# Cbl-b interactome in mouse primary CD4+ T cells after 300 s of TCR stimulation

Knock-in mice expressing Cbl-b fused to a One-Strep tag from its own gene locus provided CD4+ T cells from lymph nodes and spleen, which were expanded briefly in culture with IL-2. The cells were stimulated for 300 seconds by cross-linking anti-CD3 and anti-CD4 antibodies, and the tagged protein was purified on Strep-Tactin beads. Matching purifications from wild-type cells at the same time point serve as the background control. Cbl-b is a RING-type E3 ubiquitin ligase that dampens T-cell receptor signalling.

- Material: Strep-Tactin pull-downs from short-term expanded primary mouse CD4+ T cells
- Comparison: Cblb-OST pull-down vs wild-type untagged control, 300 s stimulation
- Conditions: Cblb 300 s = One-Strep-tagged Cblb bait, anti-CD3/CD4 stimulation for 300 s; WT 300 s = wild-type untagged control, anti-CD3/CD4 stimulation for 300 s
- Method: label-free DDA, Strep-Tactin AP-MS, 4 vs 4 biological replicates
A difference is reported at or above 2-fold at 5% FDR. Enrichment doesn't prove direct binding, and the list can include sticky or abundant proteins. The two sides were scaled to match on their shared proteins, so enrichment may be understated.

Of 510 proteins compared, 8 were enriched.

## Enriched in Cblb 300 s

| gene | protein name | factor |
| --- | --- | --- |
| Cblb | E3 ubiquitin-protein ligase CBL-B | 2100-fold |
| Ubash3a | Ubiquitin-associated and SH3 domain-containing protein A | 1600-fold |
| Ubash3b | Ubiquitin-associated and SH3 domain-containing protein B | 500-fold |
| Grap | GRB2-related adapter protein | 180-fold |
| Grb2 | Growth factor receptor-bound protein 2 | 83-fold |
| Rps27a | Ubiquitin-ribosomal protein eS31 fusion protein | 7.1-fold |

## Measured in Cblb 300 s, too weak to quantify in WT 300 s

| gene name | description | replicates detected |
| --- | --- | --- |
| Crkl | Crk-like protein | 4/4 |
| Lat | Linker for activation of T-cells family member 1 | 4/4 |

Besides the bait, the enriched proteins include the phosphatases UBASH3A and UBASH3B (STS-2 and STS-1), the adaptors GRB2, GRAP and CRKL, and the transmembrane adaptor LAT, all known partners of Cbl-family ligases in TCR signalling. The ubiquitin-containing entry fits Cbl-b's role as an E3 ligase. Enrichment is measured against untagged wild-type pull-downs, so it shows association with the bait rather than a change caused by stimulation.